== Plasmodium falciparum PF3D7_0618500, L-lactate dehydrogenase ==

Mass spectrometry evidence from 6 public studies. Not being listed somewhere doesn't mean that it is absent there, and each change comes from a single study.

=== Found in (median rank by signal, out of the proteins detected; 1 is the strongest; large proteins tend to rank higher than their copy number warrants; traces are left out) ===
• stage V gametocytes | no. 37 of 2300 (1 study)
• cultured cells | no. 1100 of 3800 (2 studies, 270 to 2000)
• gametocytes | no. 1400 of 4300 (1 study)
• cultured cells (Plasmodium falciparum with Homo sapiens) | no. 1600 of 2500 (1 study)
• asexual blood stage (Plasmodium falciparum with Homo sapiens) | no. 2700 of 5900 (1 study)

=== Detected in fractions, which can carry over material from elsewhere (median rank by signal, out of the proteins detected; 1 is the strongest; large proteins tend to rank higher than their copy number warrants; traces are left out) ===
• gametocytes, 45-60% sucrose fraction | no. 420 of 1700 (1 study)
• gametocytes, 35-45% sucrose fraction | no. 510 of 1700 (1 study)